RNA helicase (I79_021569) in Cricetulus griseus

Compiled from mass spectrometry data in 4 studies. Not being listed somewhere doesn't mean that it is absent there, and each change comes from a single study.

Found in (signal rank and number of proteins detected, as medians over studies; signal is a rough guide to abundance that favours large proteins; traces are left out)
- CHO-K1GS cells	rank 250 of 4700 (1 study)
- CHO-K1 cells	rank 380 of 4400 (3 studies, 130 to 550)

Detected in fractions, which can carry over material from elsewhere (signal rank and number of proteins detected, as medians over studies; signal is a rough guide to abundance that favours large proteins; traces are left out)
- CHO cells, subcellular fractions pooled	rank 1100 of 4600 (1 study)